Aedes aegypti 5573545 – Vesicle-fusing ATPase [Q16SH1]

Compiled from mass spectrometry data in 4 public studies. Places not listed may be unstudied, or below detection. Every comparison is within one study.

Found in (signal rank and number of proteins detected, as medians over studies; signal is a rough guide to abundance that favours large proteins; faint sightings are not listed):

testis (Aedes aegypti with Wolbachia pipientis) [#49 of 2400 (1 study)]
embryo (Aedes aegypti with Wolbachia pipientis) [#48 of 1000 (1 study)]
Aag-2 cells (Aedes aegypti with Chikungunya virus) [#61 of 1300 (1 study)]
Aag-2 cells [#65 of 1400 (1 study)]
midgut [#110 of 2900 (1 study)]
larva [#220 of 860 (1 study)]
adult female [#210 of 450 (1 study)]